Title: N5-carboxyaminoimidazole ribonucleotide synthase (purK), Escherichia coli

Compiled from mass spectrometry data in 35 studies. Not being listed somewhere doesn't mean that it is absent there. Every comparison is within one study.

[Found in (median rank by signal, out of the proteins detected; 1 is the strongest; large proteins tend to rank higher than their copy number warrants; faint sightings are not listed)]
biofilm: no. 590 of 2400 (1 study)
cultured cells: no. 880 of 2100 (31 studies, middle half 610 to 1300)
cultured cells (Escherichia coli with Escherichia virus T7): no. 1700 of 2700 (1 study)

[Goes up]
Escherichia coli K-12 MG1655 cells grown in MOPS glucose minimal medium | aerobic vs anaerobic growth, wild type | 1.7× (n=3)
Escherichia coli K-12 MG1655 cultures | lon E240K suppressor vs rnpA49 parent, both at 30 C | 1.4× (n=2)
Escherichia coli BW25113 cells grown in M9 minimal medium | glucose plus casamino acids vs glucose only, wild type | 1.7× (n=3)
Escherichia coli cells grown in M9 minimal medium | glucose plus casamino acids vs glucose only, strain LY177 | 1.7× (n=3)
Escherichia coli BW25113 cells grown in Mueller Hinton broth, stationary phase | tolC ybjP double deletion vs wild type, stationary phase | 1.5× (n=3)

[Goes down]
biofilms of Escherichia coli variant TMN_2 derived from strain Ec1655 vs biofilms of Escherichia coli strain Ec1655 | TMN-selected variant TMN_2 vs parental strain, both water controls | 1.8× (n=4)
Escherichia coli clinical strain B36 cells | human serum vs RPMI medium, 2 h | 3.4× (n=6)
Escherichia coli clinical strain MS14384 cells | human serum vs RPMI medium, 2 h | 2× (n=6)
Escherichia coli clinical strain MS14387 cells | human serum vs RPMI medium, 2 h | 3.7× (n=6)
Escherichia coli K-12 DH5α cells grown in M9LB medium | early stationary phase vs exponential phase | 1.4× (n=3)
engineered formatotrophic Escherichia coli K4 strains carrying the mevalonate pathway plasmid | evolved K4Me1 vs K4e parental strain, during mevalonate production | 2.4× (n=4)
engineered formatotrophic Escherichia coli K4 strains | K4M* strain vs K4e parental strain | 2.5× (n=3)
engineered formatotrophic Escherichia coli K4 strains | evolved K4Me1 vs K4e parental strain | 3.6× (n=3)
engineered formatotrophic Escherichia coli K4 strains | evolved K4Me2 vs K4e parental strain | 1.9× (n=3)
soluble fraction of E. coli delta metC cells grown in minimal medium to stationary phase | Resc4 expression vs natural metC expression | 2.1× (n=3)
engineered E. coli strain MX203 cultures | 0.05 mM IPTG vs no IPTG, phaB plasmid | 2.4× (n=3)
engineered E. coli strain MX203 cultures | 0.5 mM IPTG vs no IPTG, phaB plasmid | 1.7× (n=3)